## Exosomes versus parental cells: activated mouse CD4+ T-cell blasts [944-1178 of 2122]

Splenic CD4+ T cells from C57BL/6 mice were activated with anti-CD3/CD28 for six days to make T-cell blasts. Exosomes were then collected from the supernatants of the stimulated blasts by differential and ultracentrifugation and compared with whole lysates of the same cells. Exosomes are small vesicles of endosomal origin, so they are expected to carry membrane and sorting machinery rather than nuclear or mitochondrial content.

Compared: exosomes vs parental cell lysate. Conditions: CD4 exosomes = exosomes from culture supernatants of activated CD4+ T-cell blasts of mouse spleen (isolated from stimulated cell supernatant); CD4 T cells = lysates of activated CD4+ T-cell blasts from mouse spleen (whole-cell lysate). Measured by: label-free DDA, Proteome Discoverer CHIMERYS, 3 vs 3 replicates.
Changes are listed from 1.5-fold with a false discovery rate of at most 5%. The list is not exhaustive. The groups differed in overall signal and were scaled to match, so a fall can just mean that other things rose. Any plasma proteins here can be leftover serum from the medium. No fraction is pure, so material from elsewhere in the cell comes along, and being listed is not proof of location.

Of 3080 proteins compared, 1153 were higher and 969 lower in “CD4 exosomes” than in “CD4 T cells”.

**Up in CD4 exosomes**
Exocyst complex component 3 (Exoc3): 11x, 3/3 agree; CD63 antigen (Cd63): 11x, 3/3 agree; AP-2 complex subunit mu (Ap2m1): 11x, 3/3 agree; Elongator complex protein 6 (Elp6): 11x, 3/3 agree; Serine incorporator 3 (Serinc3): 11x, 3/3 agree; Flotillin-1 (Flot1): 11x, 3/3 agree; Protein tyrosine phosphatase type IVA 2 (Ptp4a2): 11x, 3/3 agree; Guanine nucleotide-binding protein G(s) subunit alpha isoforms XLas (Gnas): 11x, 3/3 agree; Tumor necrosis factor (Tnf): 11x, 3/3 agree; SR-related and CTD-associated factor 4 (Scaf4): 11x, 2/2 agree; Glutathione synthetase (Gss): 11x, 3/3 agree; Lysosome-associated membrane glycoprotein 1 (Lamp1): 11x, 3/3 agree; Protein kinase C alpha type (Prkca): 11x, 3/3 agree; H-2 class II histocompatibility antigen, A beta chain (H2-Ab1): 11x, 3/3 agree; Palmitoyltransferase ZDHHC20 (Zdhhc20): 11x, 3/3 agree; Tumor necrosis factor receptor superfamily member 10B (Tnfrsf10b): 11x, 3/3 agree; DNA repair protein XRCC1 (Xrcc1): 11x, 2/2 agree; Unconventional myosin-Ic (Myo1c): 11x, 3/3 agree; ATP-dependent RNA helicase DHX30 (Dhx30): 11x, 3/3 agree; Polyamine-transporting ATPase 13A3 (Atp13a3): 11x, 3/3 agree; Ras-related C3 botulinum toxin substrate 2 (Rac2): 11x, 3/3 agree; Ras GTPase-activating protein 3 (Rasa3): 11x, 3/3 agree; Integrator complex subunit 7 (Ints7): 11x, 3/3 agree; Heat shock 70 kDa protein 1B (Hspa1b): 11x, 3/3 agree; Annexin A2 (Anxa2): 11x, 3/3 agree; Cysteine and histidine-rich domain-containing protein 1 (Chordc1): 11x, 3/3 agree; Gamma-tubulin complex component 2 (Tubgcp2): 10x, 3/3 agree; Tumor necrosis factor receptor superfamily member 8 (Tnfrsf8): 10x, 3/3 agree; Chromodomain-helicase-DNA-binding protein 1-like (Chd1l): 10x, 3/3 agree; Acid sphingomyelinase-like phosphodiesterase 3b (Smpdl3b): 10x, 3/3 agree.
Proteinase-activated receptor 1 (F2r): 10x, 3/3 agree; V-type proton ATPase subunit B, brain isoform (Atp6v1b2): 10x, 3/3 agree; Cytoplasmic FMR1-interacting protein 2 (Cyfip2): 10x, 3/3 agree; Synaptobrevin homolog YKT6 (Ykt6): 10x, 3/3 agree; Protein PALS2 (Pals2): 10x, 3/3 agree; DnaJ homolog subfamily A member 2 (Dnaja2): 9.9x, 3/3 agree; WD repeat-containing protein 1 (Wdr1): 9.9x, 3/3 agree; Vacuolar protein sorting-associated protein VTA1 homolog (Vta1): 9.9x, 3/3 agree; Actin, cytoplasmic 1 (Actb): 9.8x, 3/3 agree; Mast/stem cell growth factor receptor Kit (Kit): 9.8x, 3/3 agree; Ras-related protein Rab-10 (Rab10): 9.8x, 3/3 agree; Traf2 and NCK-interacting protein kinase (Tnik): 9.8x, 3/3 agree; Splicing factor 1 (Sf1): 9.8x, 3/3 agree; Beta-2-microglobulin (B2m): 9.8x, 3/3 agree; Gelsolin (Gsn): 9.8x, 3/3 agree; Nucleoporin Nup37 (Nup37): 9.8x, 3/3 agree; Serine/threonine-protein phosphatase PP1-alpha catalytic subunit (Ppp1ca): 9.7x, 3/3 agree; Vacuolar protein sorting-associated protein 37C (Vps37c): 9.6x, 3/3 agree; Integrin beta-5 (Itgb5): 9.6x, 3/3 agree; Annexin A5 (Anxa5): 9.6x, 3/3 agree; Early estrogen-induced gene 1 protein (Eeig1): 9.6x, 3/3 agree; Protein S100-A6 (S100a6): 9.6x, 2/2 agree; Ras-related protein R-Ras (Rras): 9.5x, 3/3 agree; Kinetochore protein Spc25 (Spc25): 9.4x, 2/2 agree; Methylmalonyl-CoA mutase, mitochondrial (Mmut): 9.4x, 3/3 agree; Protein FAM78A (Fam78a): 9.4x, 3/3 agree; Beta-galactosidase (Glb1): 9.3x, 3/3 agree; Suppressor of tumorigenicity 14 protein homolog (St14): 9.3x, 3/3 agree; Selenocysteine lyase (Scly): 9.3x, 3/3 agree; WW domain-binding protein 2 (Wbp2): 9.3x, 3/3 agree.
Protein FAM3C (Fam3c): 9.3x, 3/3 agree; TNF receptor-associated factor 1 (Traf1): 9.3x, 3/3 agree; RNA-binding protein 34 (Rbm34): 9.3x, 3/3 agree; Casein kinase I isoform gamma-3 (Csnk1g3): 9.3x, 2/2 agree; Rab-like protein 3 (Rabl3): 9.2x, 3/3 agree; Epoxide hydrolase 1 (Ephx1): 9.2x, 2/2 agree; SWI/SNF-related matrix-associated actin-dependent regulator of chromatin subfamily D member 1 (Smarcd1): 9.1x, 2/2 agree; Polyadenylate-binding protein-interacting protein 1 (Paip1): 9.1x, 3/3 agree; Erbin (Erbin): 9.1x, 3/3 agree; Abl interactor 1 (Abi1): 9.1x, 3/3 agree; G2/mitotic-specific cyclin-B2 (Ccnb2): 9x, 2/2 agree; Polyadenylate-binding protein-interacting protein 2B (Paip2b): 9x, 3/3 agree; Ras and Rab interactor 3 (Rin3): 9x, 3/3 agree; Protein tyrosine phosphatase receptor type C-associated protein (Ptprcap): 8.9x, 3/3 agree; GTPase HRas (Hras): 8.9x, 3/3 agree; Perforin-1 (Prf1): 8.9x, 3/3 agree; Trafficking protein particle complex subunit 3 (Trappc3): 8.9x, 3/3 agree; Copine-2 (Cpne2): 8.7x, 3/3 agree; Disks large homolog 1 (Dlg1): 8.6x, 3/3 agree; Leucine-rich repeat-containing protein 57 (Lrrc57): 8.6x, 3/3 agree; Phospholipid scramblase 3 (Plscr3): 8.5x, 3/3 agree; Long-chain-fatty-acid--CoA ligase 4 (Acsl4): 8.5x, 3/3 agree; Peflin (Pef1): 8.5x, 3/3 agree; Ubiquitin-protein ligase E3A (Ube3a): 8.4x, 3/3 agree; Ras-related protein Rab-11B (Rab11b): 8.3x, 3/3 agree; Transforming growth factor beta activator LRRC32 (Lrrc32): 8.3x, 3/3 agree; Leucyl-cystinyl aminopeptidase (Lnpep): 8.3x, 3/3 agree; Ras-related protein Rab-1A (Rab1a): 8.3x, 3/3 agree; DENN domain-containing protein 2D (Dennd2d): 8.3x, 3/3 agree; U3 small nucleolar RNA-associated protein 4 homolog (Utp4): 8.3x, 3/3 agree.
GTPase IMAP family member 1 (Gimap1): 8.2x, 2/2 agree; Transmembrane protein 185B (Tmem185b): 8.1x, 3/3 agree; ADP-ribosylation factor 4 (Arf4): 8.1x, 3/3 agree; T-cell surface glycoprotein CD8 beta chain (Cd8b): 8x, 3/3 agree; DnaJ homolog subfamily C member 5 (Dnajc5): 8x, 2/2 agree; Growth factor receptor-bound protein 2 (Grb2): 7.9x, 3/3 agree; Programmed cell death protein 10 (Pdcd10): 7.9x, 3/3 agree; Tyrosine-protein kinase Fgr (Fgr): 7.9x, 3/3 agree; Ras GTPase-activating protein 2 (Rasa2): 7.9x, 3/3 agree; E3 ubiquitin-protein ligase BRE1B (Rnf40): 7.9x, 3/3 agree; Unconventional myosin-Ig (Myo1g): 7.9x, 3/3 agree; Protein diaphanous homolog 3 (Diaph3): 7.8x, 3/3 agree; Cofilin-1 (Cfl1): 7.7x, 3/3 agree; Zinc finger MIZ domain-containing protein 2 (Zmiz2): 7.7x, 3/3 agree; Serine/threonine-protein kinase MARK2 (Mark2): 7.7x, 3/3 agree; Regulator of nonsense transcripts 2 (Upf2): 7.7x, 2/2 agree; Mannosyl-oligosaccharide 1,2-alpha-mannosidase IA (Man1a1): 7.7x, 3/3 agree; Ras-related protein Rab-5C (Rab5c): 7.7x, 3/3 agree; Lysosome-associated membrane glycoprotein 2 (Lamp2): 7.7x, 3/3 agree; E3 ubiquitin-protein ligase TRIM21 (Trim21): 7.6x, 3/3 agree; B-cell receptor-associated protein 31 (Bcap31): 7.6x, 3/3 agree; Polypeptide N-acetylgalactosaminyltransferase 3 (Galnt3): 7.6x, 3/3 agree; Ras-related C3 botulinum toxin substrate 1 (Rac1): 7.6x, 3/3 agree; Pumilio homolog 3 (Pum3): 7.6x, 3/3 agree; Tyrosine-protein kinase JAK1 (Jak1): 7.5x, 3/3 agree; B-cell receptor-associated protein 29 (Bcap29): 7.4x, 2/2 agree; N-alpha-acetyltransferase 40 (Naa40): 7.4x, 3/3 agree; Lactoylglutathione lyase (Glo1): 7.3x, 3/3 agree.

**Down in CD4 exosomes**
Cytokine receptor-like factor 3 (Crlf3): 7x, 2/2 agree; ATP-dependent RNA helicase DDX24 (Ddx24): 7x, 3/3 agree; ATP synthase F(0) complex subunit g, mitochondrial (Atp5mg): 6.9x, 3/3 agree; Poly(A) polymerase alpha (Papola): 6.9x, 3/3 agree; DNA replication licensing factor MCM4 (Mcm4): 6.9x, 3/3 agree; Vacuolar protein sorting-associated protein 26A (Vps26a): 6.9x, 3/3 agree; Bromodomain adjacent to zinc finger domain protein 1A (Baz1a): 6.9x, 2/2 agree; Uridine 5'-monophosphate synthase (Umps): 6.9x, 3/3 agree; Spliceosome RNA helicase Ddx39b (Ddx39b): 6.8x, 3/3 agree; Glutathione peroxidase 1 (Gpx1): 6.8x, 3/3 agree; Serine/threonine-protein phosphatase 4 regulatory subunit 3A (Ppp4r3a): 6.8x, 3/3 agree; Nucleoprotein TPR (Tpr): 6.8x, 3/3 agree; Inositol monophosphatase 1 (Impa1): 6.8x, 3/3 agree; Delta-1-pyrroline-5-carboxylate synthase (Aldh18a1): 6.8x, 3/3 agree; Neurobeachin-like protein 2 (Nbeal2): 6.7x, 2/2 agree; Septin-1 (Septin1): 6.7x, 3/3 agree; Translation initiation factor eIF2B subunit epsilon (Eif2b5): 6.7x, 3/3 agree; Peptidyl-prolyl cis-trans isomerase-like 4 (Ppil4): 6.7x, 2/2 agree; Cell division cycle 5-like protein (Cdc5l): 6.7x, 3/3 agree; Phenylalanine--tRNA ligase alpha subunit (Farsa): 6.7x, 3/3 agree; Double-stranded RNA-specific adenosine deaminase (Adar): 6.7x, 3/3 agree; Protein phosphatase 1G (Ppm1g): 6.7x, 3/3 agree; Ribosomal RNA processing protein 1 homolog A (Rrp1): 6.6x, 3/3 agree; ADP/ATP translocase 1 (Slc25a4): 6.6x, 3/3 agree; Protein unc-119 homolog B (Unc119b): 6.6x, 3/3 agree; Uridine-cytidine kinase 2 (Uck2): 6.6x, 3/3 agree; Ubiquitin carboxyl-terminal hydrolase 14 (Usp14): 6.6x, 3/3 agree.
Heterogeneous nuclear ribonucleoprotein A3 (Hnrnpa3): 6.5x, 3/3 agree; DNA polymerase delta catalytic subunit (Pold1): 6.5x, 3/3 agree; Elongin-C (Eloc): 6.5x, 3/3 agree; SHC SH2 domain-binding protein 1 (Shcbp1): 6.5x, 3/3 agree; Peroxiredoxin-5, mitochondrial (Prdx5): 6.5x, 3/3 agree; Protein mono-ADP-ribosyltransferase PARP9 (Parp9): 6.5x, 3/3 agree; Succinyl-CoA:3-ketoacid coenzyme A transferase 1, mitochondrial (Oxct1): 6.5x, 3/3 agree; N-acylneuraminate-9-phosphatase (Nanp): 6.4x, 2/2 agree; Small ribosomal subunit protein RACK1 (Rack1): 6.4x, 3/3 agree; 10 kDa heat shock protein, mitochondrial (Hspe1): 6.4x, 2/2 agree; von Willebrand factor A domain-containing protein 5A (Vwa5a): 6.4x, 3/3 agree; Protein MAK16 homolog (Mak16): 6.4x, 3/3 agree; Farnesyl pyrophosphate synthase (Fdps): 6.4x, 3/3 agree; Small nuclear ribonucleoprotein Sm D1 (Snrpd1): 6.4x, 3/3 agree; X-ray repair cross-complementing protein 6 (Xrcc6): 6.3x, 3/3 agree; Replication factor C subunit 5 (Rfc5): 6.3x, 3/3 agree; La-related protein 4B (Larp4b): 6.3x, 3/3 agree; Caprin-1 (Caprin1): 6.3x, 3/3 agree; Microtubule-associated protein 1S (Map1s): 6.2x, 2/2 agree; Heat shock 70 kDa protein 14 (Hspa14): 6.2x, 3/3 agree; ARF GTPase-activating protein GIT2 (Git2): 6.2x, 3/3 agree; Mucosa-associated lymphoid tissue lymphoma translocation protein 1 homolog (Malt1): 6.2x, 3/3 agree; Pre-mRNA-splicing factor 38A (Prpf38a): 6.2x, 2/2 agree; Histone-binding protein RBBP7 (Rbbp7): 6.2x, 3/3 agree; Elongation factor 1-delta (Eef1d): 6.2x, 3/3 agree; 116 kDa U5 small nuclear ribonucleoprotein component (Eftud2): 6.2x, 3/3 agree; E3 UFM1-protein ligase 1 (Ufl1): 6.1x, 3/3 agree.
Ataxin-2-like protein (Atxn2l): 6.1x, 3/3 agree; Spermine synthase (Sms): 6.1x, 3/3 agree; Mothers against decapentaplegic homolog 2 (Smad2): 6.1x, 2/2 agree; Glutamine--tRNA ligase (Qars1): 6x, 3/3 agree; Tumor necrosis factor alpha-induced protein 8 (Tnfaip8): 6x, 2/2 agree; Leucine-rich repeat-containing protein 47 (Lrrc47): 5.9x, 3/3 agree; N-myc-interactor (Nmi): 5.9x, 2/2 agree; Thioredoxin-dependent peroxide reductase, mitochondrial (Prdx3): 5.9x, 3/3 agree; Nitric oxide synthase-interacting protein (Nosip): 5.9x, 3/3 agree; RuvB-like 1 (Ruvbl1): 5.9x, 3/3 agree; Mitochondrial Rho GTPase 1 (Rhot1): 5.9x, 2/2 agree; AP-1 complex subunit sigma-2 (Ap1s2): 5.9x, 3/3 agree; Non-selective voltage-gated ion channel VDAC2 (Vdac2): 5.9x, 3/3 agree; Lysine-specific demethylase 3A (Kdm3a): 5.9x, 3/3 agree; Condensin complex subunit 1 (Ncapd2): 5.8x, 3/3 agree; Phosphatidylinositol 4-kinase type 2-alpha (Pi4k2a): 5.8x, 3/3 agree; Apoptosis-associated speck-like protein containing a CARD (Pycard): 5.8x, 3/3 agree; Small ribosomal subunit protein eS19 (Rps19): 5.8x, 3/3 agree; Exocyst complex component 7 (Exoc7): 5.8x, 3/3 agree; Elongation factor Tu, mitochondrial (Tufm): 5.8x, 2/2 agree; Exopolyphosphatase PRUNE1 (Prune1): 5.8x, 2/2 agree; ATP-dependent RNA helicase DDX42 (Ddx42): 5.8x, 3/3 agree; Eukaryotic translation initiation factor 3 subunit B (Eif3b): 5.8x, 3/3 agree; 26S proteasome regulatory subunit 8 (Psmc5): 5.7x, 3/3 agree; Ubiquitin-like modifier-activating enzyme ATG7 (Atg7): 5.7x, 3/3 agree; ELAV-like protein 1 (Elavl1): 5.7x, 3/3 agree; Methionine--tRNA ligase, cytoplasmic (Mars1): 5.7x, 3/3 agree.
Vacuolar fusion protein CCZ1 homolog (Ccz1): 5.6x, 3/3 agree; GrpE protein homolog 1, mitochondrial (Grpel1): 5.6x, 3/3 agree; Protein arginine N-methyltransferase 1 (Prmt1): 5.6x, 3/3 agree; Serine/threonine-protein kinase 17B (Stk17b): 5.6x, 2/2 agree; Protein-arginine deiminase type-2 (Padi2): 5.6x, 3/3 agree; Heterogeneous nuclear ribonucleoprotein H (Hnrnph1): 5.6x, 3/3 agree; AP-1 complex subunit mu-1 (Ap1m1): 5.6x, 3/3 agree; PRELI domain-containing protein 1, mitochondrial (Prelid1): 5.5x, 3/3 agree; 3'-5' exoribonuclease 1 (Eri1): 5.5x, 3/3 agree; CCA tRNA nucleotidyltransferase 1, mitochondrial (Trnt1): 5.5x, 3/3 agree; ATP-binding cassette sub-family E member 1 (Abce1): 5.5x, 3/3 agree; Eukaryotic translation initiation factor 1A, X-chromosomal (Eif1ax): 5.5x, 2/2 agree; RNA cytosine C(5)-methyltransferase NSUN2 (Nsun2): 5.5x, 3/3 agree; L-aminoadipate-semialdehyde dehydrogenase-phosphopantetheinyl transferase (Aasdhppt): 5.5x, 2/2 agree; Glutathione reductase, mitochondrial (Gsr): 5.4x, 2/2 agree; DNA-directed RNA polymerase II subunit RPB11 (Polr2j): 5.4x, 2/2 agree; Nuclear valosin-containing protein-like (Nvl): 5.4x, 2/2 agree; Asparagine--tRNA ligase, cytoplasmic (Nars1): 5.4x, 3/3 agree; Stromal cell-derived factor 2-like protein 1 (Sdf2l1): 5.4x, 3/3 agree; Non-selective voltage-gated ion channel VDAC1 (Vdac1): 5.4x, 3/3 agree; Large ribosomal subunit protein uL11 (Rpl12): 5.3x, 3/3 agree; Peptidylprolyl isomerase domain and WD repeat-containing protein 1 (Ppwd1): 5.3x, 3/3 agree; Exportin-1 (Xpo1): 5.3x, 3/3 agree; NEDD8 ultimate buster 1 (Nub1): 5.3x, 3/3 agree; Thioredoxin domain-containing protein 9 (Txndc9): 5.2x, 3/3 agree; ATP-dependent RNA helicase DDX39A (Ddx39a): 5.2x, 3/3 agree; E3 SUMO-protein ligase RanBP2 (Ranbp2): 5.2x, 3/3 agree.
Small ribosomal subunit protein uS8 (Rps15a): 5.1x, 3/3 agree; FAS-associated factor 1 (Faf1): 5.1x, 3/3 agree; Calcium/calmodulin-dependent protein kinase type II subunit delta (Camk2d): 5.1x, 3/3 agree; CUGBP Elav-like family member 2 (Celf2): 5.1x, 3/3 agree; DNA-directed RNA polymerase I subunit RPA49 (Polr1e): 5.1x, 2/2 agree; Importin subunit alpha-1 (Kpna2): 5.1x, 3/3 agree; Diphthine methyl ester synthase (Dph5): 5.1x, 3/3 agree; Adaptin ear-binding coat-associated protein 2 (Necap2): 5.1x, 2/2 agree; Dual specificity mitogen-activated protein kinase kinase 1 (Map2k1): 5x, 3/3 agree.